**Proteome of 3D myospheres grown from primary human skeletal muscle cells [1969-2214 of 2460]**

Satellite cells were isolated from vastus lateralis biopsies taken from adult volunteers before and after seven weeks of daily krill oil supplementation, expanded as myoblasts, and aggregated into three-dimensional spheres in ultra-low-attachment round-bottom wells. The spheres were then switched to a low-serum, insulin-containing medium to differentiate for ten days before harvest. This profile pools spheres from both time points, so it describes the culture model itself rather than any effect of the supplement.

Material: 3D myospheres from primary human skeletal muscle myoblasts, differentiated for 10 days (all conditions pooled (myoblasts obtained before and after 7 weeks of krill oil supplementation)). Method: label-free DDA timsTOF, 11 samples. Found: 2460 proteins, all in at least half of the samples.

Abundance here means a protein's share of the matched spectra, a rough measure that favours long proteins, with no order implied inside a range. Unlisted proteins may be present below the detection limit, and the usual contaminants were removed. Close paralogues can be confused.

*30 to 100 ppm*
ABCB7
ABHD5
AGL
AIDA
AIP
ALAD
ALDOC
ALG11
ANGPTL2
ANP32A
ANP32E
AP2S1
APPL1
ARFGAP1
ARMC1
ARMCX2
ASCC3
ATOX1
ATP6V0C
B3GAT3
BAG6
BID
BROX
C11orf68
CDC42BPB
CERS2
CHERP
CHMP6
CMC1
CNOT1
CNPY4
COA3
COL4A2
COMMD9
COX17
COX7A2L
CPD
CPM
CSNK1A1
CSNK2B
CSTF2
CSTF3
CYP27A1
DCTN3
DDRGK1
DDX50
DHRSX
DNAJB1
DR1
DTX3L
DUT
DYNLT1
EIF1
ELAC2
ELMOD2
ELOB
ENDOG
EPN1
ERAP2
EWSR1
EXOC1
EXOC3
FHOD1
FMNL2
FUCA1
FUNDC2
GALNT7
GAR1
GFM2
GLMP
GMPPB
GNB4
GNPAT
GOLM2
GOLPH3
GPNMB
GPR89A
GRSF1
GSTM3
HEATR1
HERC4
HGS
IBA57
IGFBP4
ITPRIP
JAGN1
KLC1
KPNA3
L2HGDH
LARS2
LBR
LNPEP
LPAR1
LPCAT1
LRRC40
MAIP1
MARCHF5
MARCKS
MAT2B
MCEE
MELTF
METAP2
MFAP4
MGAT2
MICAL1
MIOS
MPI
MRPL23
MRPL30
MRPL38
MRPL46
MRPL48
MRPL53
MRPS11
MRPS24
MRPS5
MSI2
MT-ND5
MVB12A
NDUFA8
NDUFAF7
NDUFB6
NIPSNAP2
NOTCH2
NRM
NTPCR
NUBP2
NUDCD1
NUP37
NUP62
OSBPL9
OSGEP
OSTF1
OXSR1
PAPSS1
PBDC1
PCBP3
PCOLCE
PDS5A
PEDS1
PFDN6
PIGT
PIP4P2
PLAUR
PNN
POLR1C
POLR2C
PPFIBP1
PPIG
PPME1
PPP3CA
PRORP
PSEN1
PSIP1
PSMB2
PTGES
PYCARD
RABL3
RALB
RAP1A
RAP1GDS1
RBFOX2
RBM4
RIC8A
RNF213
ROCK2
RPL31
RPL34
RPRD1B
RRM2B
SAP18
SCFD2
SCYL1
SELENOM
SERINC1
SETD7
SF1
SF3B5
SKP1
SLC16A3
SLC1A5
SLC27A3
SLC2A13
SLC30A7
SLC30A9
SLC35B2
SLC4A7
SLK
SMARCA5
SMARCE1
SOAT1
SRP9
STEAP4
STUB1
STX18
STX5
SUGT1
SYPL1
TAMM41
TAPBPL
TAX1BP3
TBL1XR1
TBL3
TES
THBS2
THOC2
TIGAR
TIMM10
TIMM22
TIMM23
TIMP2
TMEM70
TNS1
TOMM34
TOP2B
TP53I3
TRIM47
TRMT112
TSNAX
TXN2
TXNL1
U2SURP
UBA3
UBE2D3
UBE4A
UBQLN2
UBTF
UBXN6
UMPS
UNC45A
UQCC2
USP10
UTP4
VPS11
VPS26C
VPS39
VPS4A
VPS4B
VTI1B
WDR11
WDR43
WDR77
XPNPEP3
YME1L1
ZC3H15
ZFR